**farsa Phenylalanine--tRNA ligase alpha subunit, Danio rerio [Q1JPX3]**

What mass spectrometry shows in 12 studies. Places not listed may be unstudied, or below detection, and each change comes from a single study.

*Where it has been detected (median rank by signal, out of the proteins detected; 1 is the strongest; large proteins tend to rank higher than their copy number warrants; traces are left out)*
  PAC2 cells; no. 240 of 6400 (1 study)
  brain; no. 330 of 800 (1 study)
  sperm; no. 1100 of 4700 (1 study)
  ventricle; no. 1200 of 5000 (1 study)
  embryo; no. 1300 of 5700 (2 studies)
  atrium; no. 1300 of 5300 (1 study)
  liver; no. 1300 of 5200 (1 study)
  eye; no. 1100 of 2700 (1 study)
  endothelial cells; no. 940 of 2000 (1 study)
  larva; no. 1300 of 3700 (2 studies, 910 to 1600)
  larval trunk; no. 2200 of 5700 (1 study)

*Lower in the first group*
  zebrafish PAC2 embryonic cell line cultured cells; day 28 (late stationary phase) vs day 4 (early exponential phase): 1.5x (n=3)